Arabidopsis thaliana SULTR1;2 (Sulfate transporter 1.2)

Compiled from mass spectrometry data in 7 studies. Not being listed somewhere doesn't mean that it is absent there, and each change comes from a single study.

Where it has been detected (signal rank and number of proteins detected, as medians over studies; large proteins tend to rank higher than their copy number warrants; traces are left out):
- root: #3200 of 5700 (4 studies, 2800 to 4100)

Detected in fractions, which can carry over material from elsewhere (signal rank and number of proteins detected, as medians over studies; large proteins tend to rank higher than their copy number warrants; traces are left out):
- root, plasma membrane: #440 of 4800 (1 study)

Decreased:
- 150 mM NaCl (24 h) vs control medium [roots of 21-day-old Arabidopsis thaliana Col-0 seedlings]: 1.7× (n=3)

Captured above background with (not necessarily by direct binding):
- AHA-labelled click enrichment vs no-AHA control [click-enriched newly synthesized proteins from Arabidopsis thaliana seedlings]: quantified only in AHA unstressed (n=4)